**Glycine max LOC100799603 ATP synthase F1 complex delta/epsilon subunit N-terminal domain-containing protein**

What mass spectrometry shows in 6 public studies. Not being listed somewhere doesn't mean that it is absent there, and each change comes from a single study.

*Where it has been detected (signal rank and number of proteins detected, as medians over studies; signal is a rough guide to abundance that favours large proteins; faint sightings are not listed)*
  leaf: #1000 of 7200 (1 study)
  alternative protein food: #970 of 4300 (1 study)
  root: #1100 of 5500 (1 study)
  seed: #1200 of 3500 (1 study)
  tofu: #790 of 1300 (1 study)

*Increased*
  first trifoliate leaves of soybean (Williams 82) seedlings grown hydroponically | low phosphate vs high phosphate | 1.6x (n=3)